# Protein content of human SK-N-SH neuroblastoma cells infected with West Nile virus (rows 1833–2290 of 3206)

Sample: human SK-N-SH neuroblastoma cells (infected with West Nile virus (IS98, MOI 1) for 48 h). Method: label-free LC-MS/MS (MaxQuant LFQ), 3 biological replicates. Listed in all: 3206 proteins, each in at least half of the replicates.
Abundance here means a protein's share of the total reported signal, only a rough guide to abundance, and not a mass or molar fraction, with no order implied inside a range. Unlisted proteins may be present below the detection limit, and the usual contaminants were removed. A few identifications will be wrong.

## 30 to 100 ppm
Gene	Name
AASDHPPT	L-aminoadipate-semialdehyde dehydrogenase-phosphopantetheinyl transferase
AATF	Protein AATF
ABAT	4-aminobutyrate aminotransferase, mitochondrial
ABCD3	ATP-binding cassette sub-family D member 3
ACSL4	Long-chain-fatty-acid--CoA ligase 4
ADSL	Adenylosuccinate lyase
AKT1	RAC-alpha serine/threonine-protein kinase
ANKFY1	Rabankyrin-5
ANXA3	Annexin A3
AP1G1	AP-1 complex subunit gamma-1
APPL1	DCC-interacting protein 13-alpha
AQR	RNA helicase aquarius
ARHGAP18	Rho GTPase-activating protein 18
ARL6IP5	PRA1 family protein 3
ARPC5L	Actin-related protein 2/3 complex subunit 5-like protein
ASH2L	Set1/Ash2 histone methyltransferase complex subunit ASH2
ATP5MF	ATP synthase F(0) complex subunit f, mitochondrial
ATP5MK	ATP synthase F(0) complex subunit k, mitochondrial
ATP6V1G1	V-type proton ATPase subunit G 1
BAG3	BAG family molecular chaperone regulator 3
BAX	Apoptosis regulator BAX
BCAT2	Branched-chain-amino-acid aminotransferase, mitochondrial
BCKDHB	2-oxoisovalerate dehydrogenase subunit beta, mitochondrial
BID	BH3-interacting domain death agonist
CDK5RAP3	CDK5 regulatory subunit-associated protein 3
CHAMP1	Chromosome alignment-maintaining phosphoprotein 1
CIAO2B	Cytosolic iron-sulfur assembly component 2B
CLNS1A	Methylosome subunit pICln
CNRIP1	CB1 cannabinoid receptor-interacting protein 1
COA6	Cytochrome c oxidase assembly factor 6 homolog
COX7C	Cytochrome c oxidase subunit 7C, mitochondrial
CRACD	Capping protein-inhibiting regulator of actin dynamics
CSK	Tyrosine-protein kinase CSK
CSNK2A2	Casein kinase II subunit alpha'
CWC15	Spliceosome-associated protein CWC15 homolog
CYRIB	CYFIP-related Rac1 interactor B
DCTD	Deoxycytidylate deaminase
DCX	Neuronal migration protein doublecortin
DDX20	Probable ATP-dependent RNA helicase DDX20
DDX56	Probable ATP-dependent RNA helicase DDX56
DHRS4	Dehydrogenase/reductase SDR family member 4
DKK3	Dickkopf-related protein 3
DNAJC3	DnaJ homolog subfamily C member 3
DNTTIP2	Deoxynucleotidyltransferase terminal-interacting protein 2
DOCK7	Dedicator of cytokinesis protein 7
DPF2	Zinc finger protein ubi-d4
DPM3	Dolichol-phosphate mannosyltransferase subunit 3
DYNLL2	Dynein light chain 2, cytoplasmic
EDIL3	EGF-like repeat and discoidin I-like domain-containing protein 3
EGFR	Epidermal growth factor receptor
EHD4	EH domain-containing protein 4
EIF2B3	Translation initiation factor eIF2B subunit gamma
EIF4G3	Eukaryotic translation initiation factor 4 gamma 3
ENSA	Alpha-endosulfine
EPB41	Protein 4.1
EPN1	Epsin-1
ERGIC1	Endoplasmic reticulum-Golgi intermediate compartment protein 1
ERLEC1	Endoplasmic reticulum lectin 1
EXOSC3	Exosome complex component RRP40
FAM98A	Protein FAM98A
FBLL1	RNA 2'-O-methyltransferase FBLL1
FKBP11	Peptidyl-prolyl cis-trans isomerase FKBP11
FMN2	Formin-2
FN3KRP	Ketosamine-3-kinase
FTO	Alpha-ketoglutarate-dependent dioxygenase FTO
GCDH	Glutaryl-CoA dehydrogenase, mitochondrial
GDAP1	Ganglioside-induced differentiation-associated protein 1
GEMIN5	Gem-associated protein 5
GLUL	Glutamine synthetase
GMFB	Glia maturation factor beta
GMPPB	Mannose-1-phosphate guanylyltransferase catalytic subunit beta
GNL1	Guanine nucleotide-binding protein-like 1
GOLIM4	Golgi integral membrane protein 4
GPKOW	G-patch domain and KOW motifs-containing protein
GRWD1	Glutamate-rich WD repeat-containing protein 1
GSTM2	Glutathione S-transferase Mu 2
H2AC6/H2AC25/H2AC4	Histone H2A type 1-C
H6PD	GDH/6PGL endoplasmic bifunctional protein
HDAC1	Histone deacetylase 1
HMOX2	Heme oxygenase 2
HTRA2	Serine protease HTRA2, mitochondrial
IAH1	Isoamyl acetate-hydrolyzing esterase 1 homolog
IFIT1	Antiviral innate immune response effector IFIT1
IFIT2	Interferon-induced protein with tetratricopeptide repeats 2
ILKAP	Integrin-linked kinase-associated serine/threonine phosphatase 2C
IMPA1	Inositol monophosphatase 1
IMPDH1	Inosine-5'-monophosphate dehydrogenase 1
KANK2	KN motif and ankyrin repeat domain-containing protein 2
KRT18	Keratin, type I cytoskeletal 18
LARP7	La-related protein 7
LIN7C	Protein lin-7 homolog C
LSAMP	Limbic system-associated membrane protein
LSM5	U6 snRNA-associated Sm-like protein LSm5
MAGEC1	Melanoma-associated antigen C1
MAP1LC3B/MAP1LC3B2	Microtubule-associated protein 1 light chain 3 beta
MAP2K1	Dual specificity mitogen-activated protein kinase kinase 1
MAP4K4	Mitogen-activated protein kinase kinase kinase kinase 4
MCRIP1	Mapk-regulated corepressor-interacting protein 1
MEMO1	Protein MEMO1
MEPCE	7SK snRNA methylphosphate capping enzyme
MGST3	Glutathione S-transferase 3, mitochondrial
MINPP1	Multiple inositol polyphosphate phosphatase 1
MIPEP	Mitochondrial intermediate peptidase
MIX23	Protein MIX23
MMUT	Methylmalonyl-CoA mutase, mitochondrial
MRPL14	Large ribosomal subunit protein uL14m
MRPL17	Large ribosomal subunit protein bL17m
MRPL22	Large ribosomal subunit protein uL22m
MRPL23	Large ribosomal subunit protein uL23m
MRPL24	Large ribosomal subunit protein uL24m
MRPL27	Large ribosomal subunit protein bL27m
MRPL28	Large ribosomal subunit protein bL28m
MRPL43	Large ribosomal subunit protein mL43
MRPL9	Large ribosomal subunit protein bL9m
MRPS17	Small ribosomal subunit protein uS17m
MRPS18A	Large ribosomal subunit protein mL66
MRPS26	Small ribosomal subunit protein mS26
MRPS30	Large ribosomal subunit protein mL65
MRPS5	Small ribosomal subunit protein uS5m
MTA1	Metastasis-associated protein MTA1
MTHFD2	Bifunctional methylenetetrahydrofolate dehydrogenase/cyclohydrolase, mitochondrial
MTOR	Serine/threonine-protein kinase mTOR
MX1	Interferon-induced GTP-binding protein Mx1
NAPG	Gamma-soluble NSF attachment protein
NCAPD2	Condensin complex subunit 1
NCSTN	Nicastrin
NDUFA13	NADH dehydrogenase [ubiquinone] 1 alpha subcomplex subunit 13
NDUFA2	NADH dehydrogenase [ubiquinone] 1 alpha subcomplex subunit 2
NDUFA7	NADH dehydrogenase [ubiquinone] 1 alpha subcomplex subunit 7
NDUFB4	NADH dehydrogenase [ubiquinone] 1 beta subcomplex subunit 4
NDUFB9	NADH dehydrogenase [ubiquinone] 1 beta subcomplex subunit 9
NECAP2	Adaptin ear-binding coat-associated protein 2
NFS1	Cysteine desulfurase
NIFK	MKI67 FHA domain-interacting nucleolar phosphoprotein
NLN	Neurolysin, mitochondrial
NOC3L	Nucleolar complex protein 3 homolog
NOL6	Nucleolar protein 6
NOP10	H/ACA ribonucleoprotein complex subunit 3
NRBP1	Nuclear receptor-binding protein
NRDC	Nardilysin
NSDHL	Sterol-4-alpha-carboxylate 3-dehydrogenase, decarboxylating
NTPCR	Cancer-related nucleoside-triphosphatase
NUDT1	Oxidized purine nucleoside triphosphate hydrolase
NUP43	Nucleoporin Nup43
NUP58	Nucleoporin p58/p45
OCC1	Overexpressed in colon carcinoma 1 protein
OCIAD2	OCIA domain-containing protein 2
OGFR	Opioid growth factor receptor
PARN	Poly(A)-specific ribonuclease PARN
PBXIP1	Pre-B-cell leukemia transcription factor-interacting protein 1
PCK2	Phosphoenolpyruvate carboxykinase [GTP], mitochondrial
PDCD4	Programmed cell death protein 4
PDGFRB	Platelet-derived growth factor receptor beta
PDHX	Pyruvate dehydrogenase protein X component, mitochondrial
PDP1	[Pyruvate dehydrogenase [acetyl-transferring]]-phosphatase 1, mitochondrial
PHYHIPL	Phytanoyl-CoA hydroxylase-interacting protein-like
PLBD2	Putative phospholipase B-like 2
PMM2	Phosphomannomutase 2
POLR1G	DNA-directed RNA polymerase I subunit RPA34
POLR2A	DNA-directed RNA polymerase II subunit RPB1
POLR2B	DNA-directed RNA polymerase II subunit RPB2
PPAT	Amidophosphoribosyltransferase
PPFIBP1	Liprin-beta-1
PPIC	Peptidyl-prolyl cis-trans isomerase C
PPIG	Peptidyl-prolyl cis-trans isomerase G
PPP1CC	Serine/threonine-protein phosphatase PP1-gamma catalytic subunit
PPP4R2	Serine/threonine-protein phosphatase 4 regulatory subunit 2
PPP6C	Serine/threonine-protein phosphatase 6 catalytic subunit
PPP6R1	Serine/threonine-protein phosphatase 6 regulatory subunit 1
PRKACA	cAMP-dependent protein kinase catalytic subunit alpha
PRPF38A	Pre-mRNA-splicing factor 38A
PUM3	Pumilio homolog 3
PYM1	Partner of Y14 and mago
QKI	KH domain-containing RNA-binding protein QKI
RAB8A	Ras-related protein Rab-8A
RAP2B	Ras-related protein Rap-2b
RBBP5	Retinoblastoma-binding protein 5
RDH11	Retinol dehydrogenase 11
REXO2	Oligoribonuclease, mitochondrial
RFC2	Replication factor C subunit 2
RFC4	Replication factor C subunit 4
RHEB	GTP-binding protein Rheb
RIC8A	Chaperone Ric-8A
RNF2	E3 ubiquitin-protein ligase RING2
RNF213	E3 ubiquitin-protein ligase RNF213
RPF2	Ribosome production factor 2 homolog
RRAS	Ras-related protein R-Ras
RRP1	Ribosomal RNA processing protein 1 homolog A
RTF1	RNA polymerase-associated protein RTF1 homolog
RTN3	Reticulon-3
S100A4	Protein S100-A4
SAFB2	Scaffold attachment factor B2
SARM1	NAD(+) hydrolase SARM1
SCAMP1	Secretory carrier-associated membrane protein 1
SCPEP1	Retinoid-inducible serine carboxypeptidase
SDF2	Stromal cell-derived factor 2
SDF2L1	Stromal cell-derived factor 2-like protein 1
SELENOF	Selenoprotein F
SH3GLB1	Endophilin-B1
SHC1	SHC-transforming protein 1
SLC16A3	Monocarboxylate transporter 4
SLC25A4	ADP/ATP translocase 1
SMCHD1	Structural maintenance of chromosomes flexible hinge domain-containing protein 1
SMNDC1	Survival of motor neuron-related-splicing factor 30
SNX12	Sorting nexin-12
SOAT1	Sterol O-acyltransferase 1
SPARC	SPARC
SPATS2L	SPATS2-like protein
SPCS3	Signal peptidase complex subunit 3
SPTLC1	Serine palmitoyltransferase 1
SRC	Proto-oncogene tyrosine-protein kinase Src
SRPK2	SRSF protein kinase 2
SRSF4	Serine/arginine-rich splicing factor 4
STAM2	Signal transducing adapter molecule 2
STK24	Serine/threonine-protein kinase 24
STOM	Stomatin
STRN	Striatin
STX12	Syntaxin-12
SURF6	Surfeit locus protein 6
SYMPK	Symplekin
SYNPO	Synaptopodin
TAX1BP3	Tax1-binding protein 3
TBCE	Tubulin-specific chaperone E
TFCP2	Alpha-globin transcription factor CP2
THOC3	THO complex subunit 3
THYN1	Thymocyte nuclear protein 1
TIMM10	Mitochondrial import inner membrane translocase subunit Tim10
TMA7	Translation machinery-associated protein 7
TMSB15B/TMSB15A	Thymosin beta-15B
TNKS1BP1	182 kDa tankyrase-1-binding protein
TNPO3	Transportin-3
TNS1	Tensin-1
TOMM6	Mitochondrial import receptor subunit TOM6 homolog
TRIM25	E3 ubiquitin/ISG15 ligase TRIM25
TRIO	Triple functional domain protein
TRIP13	Pachytene checkpoint protein 2 homolog
TRMT6	tRNA (adenine(58)-N(1))-methyltransferase non-catalytic subunit TRM6
TRMT61A	tRNA (adenine(58)-N(1))-methyltransferase catalytic subunit TRMT61A
TSR1	Pre-rRNA-processing protein TSR1 homolog
UACA	Uveal autoantigen with coiled-coil domains and ankyrin repeats
UBA5	Ubiquitin-like modifier-activating enzyme 5
UBLCP1	Ubiquitin-like domain-containing CTD phosphatase 1
UBQLN4	Ubiquilin-4
UBXN4	UBX domain-containing protein 4
UQCRQ	Cytochrome b-c1 complex subunit 8
USP10	Ubiquitin carboxyl-terminal hydrolase 10
WASL	Actin nucleation-promoting factor WASL
WDFY1	WD repeat and FYVE domain-containing protein 1
WDR36	WD repeat-containing protein 36
WDR75	WD repeat-containing protein 75
XPO5	Exportin-5
XRCC1	DNA repair protein XRCC1
ZNF207	BUB3-interacting and GLEBS motif-containing protein ZNF207
ZNRD2	Protein ZNRD2
ZPR1	Zinc finger protein ZPR1

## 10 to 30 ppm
Gene	Protein
ACACA	Acetyl-CoA carboxylase 1
ACOT13	Acyl-coenzyme A thioesterase 13
ACOX3	Peroxisomal acyl-coenzyme A oxidase 3
ADD3	Gamma-adducin
ADPGK	ADP-dependent glucokinase
AMPD2	AMP deaminase 2
AP2S1	AP-2 complex subunit sigma
AP3S1	AP-3 complex subunit sigma-1
ARF5	ADP-ribosylation factor 5
ARL1	ADP-ribosylation factor-like protein 1
ATP6V1H	V-type proton ATPase subunit H
BABAM1	BRISC and BRCA1-A complex member 1
BRCC3	Lys-63-specific deubiquitinase BRCC36
BRD4	Bromodomain-containing protein 4
BRK1	Protein BRICK1
BYSL	Bystin
CAMK2G	Calcium/calmodulin-dependent protein kinase type II subunit gamma
CCDC6	Coiled-coil domain-containing protein 6
CD2BP2	CD2 antigen cytoplasmic tail-binding protein 2
CFDP1	Craniofacial development protein 1
CHLSN	Protein cholesin
CHMP1A	Charged multivesicular body protein 1a
CIAO1	Probable cytosolic iron-sulfur protein assembly protein CIAO1
CISD1	CDGSH iron-sulfur domain-containing protein 1
CISD2	CDGSH iron-sulfur domain-containing protein 2
CLASP2	CLIP-associating protein 2
CNTFR	Ciliary neurotrophic factor receptor subunit alpha
COASY	Bifunctional coenzyme A synthase
COQ9	Ubiquinone biosynthesis protein COQ9, mitochondrial
COX17	Cytochrome c oxidase copper chaperone
CPD	Carboxypeptidase D
CPPED1	Serine/threonine-protein phosphatase CPPED1
CPSF1	Cleavage and polyadenylation specificity factor subunit 1
CRAT	Carnitine O-acetyltransferase
CRELD2	Protein disulfide isomerase CRELD2
CSTF3	Cleavage stimulation factor subunit 3
CTSC	Dipeptidyl peptidase 1
CYB5R1	NADH-cytochrome b5 reductase 1
DAP	Death-associated protein 1
DBT	Lipoamide acyltransferase component of branched-chain alpha-keto acid dehydrogenase complex, mitochondrial
DIAPH1	Protein diaphanous homolog 1
DLG1	Disks large homolog 1
DNAJB6	DnaJ homolog subfamily B member 6
DNAJC11	DnaJ homolog subfamily C member 11
DNAJC9	DnaJ homolog subfamily C member 9
DNMBP	Dynamin-binding protein
DPP9	Dipeptidyl peptidase 9
DRAP1	Dr1-associated corepressor
DRG1	Developmentally-regulated GTP-binding protein 1
EIF4E2	Eukaryotic translation initiation factor 4E type 2
ELP1	Elongator complex protein 1
ENDOD1	Endonuclease domain-containing 1 protein
ENOPH1	Enolase-phosphatase E1
ETHE1	Persulfide dioxygenase ETHE1, mitochondrial
EXOSC10	Exosome complex component 10
EXOSC5	Exosome complex component RRP46
EXOSC9	Exosome complex component RRP45
FAM136A	Protein FAM136A
FAM162A	Protein FAM162A
FAM3C	Protein FAM3C
GADD45GIP1	Large ribosomal subunit protein mL64
GALK1	Galactokinase
GAMT	Guanidinoacetate N-methyltransferase
GFUS	GDP-L-fucose synthase
GIGYF2	GRB10-interacting GYF protein 2
GIPC1	PDZ domain-containing protein GIPC1
GLRX5	Glutaredoxin-related protein 5, mitochondrial
GNAO1	Guanine nucleotide-binding protein G(o) subunit alpha
GNB4	Guanine nucleotide-binding protein subunit beta-4
GNG8	Guanine nucleotide-binding protein G(I)/G(S)/G(O) subunit gamma-8
GOLGB1	Golgin subfamily B member 1
GPX8	Probable glutathione peroxidase 8
GRN	Progranulin
GUK1	Guanylate kinase
GYS1	Glycogen [starch] synthase, muscle
HAGH	Hydroxyacylglutathione hydrolase, mitochondrial
HDGFL3	Hepatoma-derived growth factor-related protein 3
HMBS	Porphobilinogen deaminase
HSD17B11	Estradiol 17-beta-dehydrogenase 11
HSPA13	Heat shock 70 kDa protein 13
HSPA14	Heat shock 70 kDa protein 14
IFIT5	Interferon-induced protein with tetratricopeptide repeats 5
INF2	Inverted formin-2
ISYNA1	Inositol-3-phosphate synthase 1
ITGA5	Integrin alpha-5
KLC2	Kinesin light chain 2
KRR1	KRR1 small subunit processome component homolog
LANCL2	LanC-like protein 2
LAS1L	Ribosomal biogenesis protein LAS1L
LIMD2	LIM domain-containing protein 2
LPCAT2	Lysophosphatidylcholine acyltransferase 2
LSM14A	Protein LSM14 homolog A
LYAR	Cell growth-regulating nucleolar protein
LYRM7	Complex III assembly factor LYRM7
LZIC	Protein LZIC
MAD1L1	Mitotic spindle assembly checkpoint protein MAD1
MCMBP	Mini-chromosome maintenance complex-binding protein
MICOS13	MICOS complex subunit MIC13
MME	Neprilysin
MOV10	Helicase MOV-10
MRPL10	Large ribosomal subunit protein uL10m
MRPL16	Large ribosomal subunit protein uL16m
MRPL19	Large ribosomal subunit protein bL19m
MRPL2	Large ribosomal subunit protein uL2m
MRPL20	Large ribosomal subunit protein bL20m
MRPL48	Large ribosomal subunit protein mL48
MRPL58	Large ribosomal subunit protein mL62
MRPS28	Small ribosomal subunit protein bS1m
MRPS35	Small ribosomal subunit protein mS35
MRPS7	Small ribosomal subunit protein uS7m
MT-ATP8	ATP synthase F(0) complex subunit 8
MTCH1	Mitochondrial carrier homolog 1
MYO6	Unconventional myosin-VI
NACAD	NAC-alpha domain-containing protein 1
NADK2	NAD kinase 2, mitochondrial
NDRG3	Protein NDRG3
NDUFAF2	NADH dehydrogenase [ubiquinone] 1 alpha subcomplex assembly factor 2
NDUFB1	NADH dehydrogenase [ubiquinone] 1 beta subcomplex subunit 1
NOL10	Nucleolar protein 10
NOL9	Polynucleotide 5'-hydroxyl-kinase NOL9
NOP16	Nucleolar protein 16
NOSIP	Nitric oxide synthase-interacting protein
NOVA2	RNA-binding protein Nova-2
NRP1	Neuropilin-1
NT5C1A	Cytosolic 5'-nucleotidase 1A
NUBP1	Cytosolic Fe-S cluster assembly factor NUBP1
NUBP2	Cytosolic Fe-S cluster assembly factor NUBP2
NUFIP2	FMR1-interacting protein NUFIP2
OSBPL8	Oxysterol-binding protein-related protein 8
P3H4	Endoplasmic reticulum protein SC65
PAAF1	Proteasomal ATPase-associated factor 1
PACSIN2	Protein kinase C and casein kinase substrate in neurons protein 2
PARD6G	Partitioning defective 6 homolog gamma
PBDC1	Protein PBDC1
PEF1	Peflin
PHOX2A	Paired mesoderm homeobox protein 2A
PLCG1	1-phosphatidylinositol 4,5-bisphosphate phosphodiesterase gamma-1
PLPBP	Pyridoxal phosphate homeostasis protein
PNPLA6	Patatin-like phospholipase domain-containing protein 6
POLDIP3	Polymerase delta-interacting protein 3
POLR2E	DNA-directed RNA polymerases I, II, and III subunit RPABC1
PPIL3	Peptidyl-prolyl cis-trans isomerase-like 3
PPP2R5D	Serine/threonine-protein phosphatase 2A 56 kDa regulatory subunit delta isoform
PPP4C	Serine/threonine-protein phosphatase 4 catalytic subunit
PRPSAP2	Phosphoribosyl pyrophosphate synthase-associated protein 2
PRRC2A	Protein PRRC2A
PUS7	Pseudouridylate synthase 7 homolog
PWP1	Periodic tryptophan protein 1 homolog
RABL3	Rab-like protein 3
RALB	Ras-related protein Ral-B
RBM15	RNA-binding protein 15
RBM22	Pre-mRNA-splicing factor RBM22
RNASEH2A	Ribonuclease H2 subunit A
RPE	Ribulose-phosphate 3-epimerase
RPP30	Ribonuclease P protein subunit p30
RPRD2	Regulation of nuclear pre-mRNA domain-containing protein 2
RPS27L	Ribosomal protein eS27-like
RTN1	Reticulon-1
SARS2	Serine--tRNA ligase, mitochondrial
SCG2	Secretogranin-2
SEC24B	Protein transport protein Sec24B
SEC62	Translocation protein SEC62
SLC16A1	Monocarboxylate transporter 1
SLC2A1	Solute carrier family 2, facilitated glucose transporter member 1
SMARCB1	SWI/SNF-related matrix-associated actin-dependent regulator of chromatin subfamily B member 1
SMN1	Survival motor neuron protein
SNAP23	Synaptosomal-associated protein 23
SPRYD4	SPRY domain-containing protein 4
SREK1	Splicing regulatory glutamine/lysine-rich protein 1
STAMBP	STAM-binding protein
STING1	Stimulator of interferon genes protein
STT3B	Dolichyl-diphosphooligosaccharide--protein glycosyltransferase subunit STT3B
STX4	Syntaxin-4
SUPT6H	Transcription elongation factor SPT6
SYNJ2BP	Synaptojanin-2-binding protein
SYPL1	Synaptophysin-like protein 1
THOC7	THO complex subunit 7
THUMPD1	THUMP domain-containing protein 1
TIMM8B	Mitochondrial import inner membrane translocase subunit Tim8 B
TM9SF4	Transmembrane 9 superfamily member 4
TMEM165	Putative divalent cation/proton antiporter TMEM165
TMEM30A	Cell cycle control protein 50A
TMOD1	Tropomodulin-1
TMX4	Thioredoxin-related transmembrane protein 4
TOLLIP	Toll-interacting protein
TOMM5	Mitochondrial import receptor subunit TOM5 homolog
TRIR	Telomerase RNA component interacting RNase
TRNT1	CCA tRNA nucleotidyltransferase 1, mitochondrial
TSG101	Tumor susceptibility gene 101 protein
TSPYL5	Testis-specific Y-encoded-like protein 5
TTC9C	Tetratricopeptide repeat protein 9C
TTN	Titin
TXNRD2	Thioredoxin reductase 2, mitochondrial
UBE2H	Ubiquitin-conjugating enzyme E2 H
UBE2L6	Ubiquitin/ISG15-conjugating enzyme E2 L6
UNC45A	Protein unc-45 homolog A
USP39	Ubiquitin carboxyl-terminal hydrolase 39
VPS45	Vacuolar protein sorting-associated protein 45
WASHC2A/WASHC2C	WASH complex subunit 2A
WDR3	WD repeat-containing protein 3
YTHDC1	YTH domain-containing protein 1
ZC3H15	Zinc finger CCCH domain-containing protein 15
ZFR	Zinc finger RNA-binding protein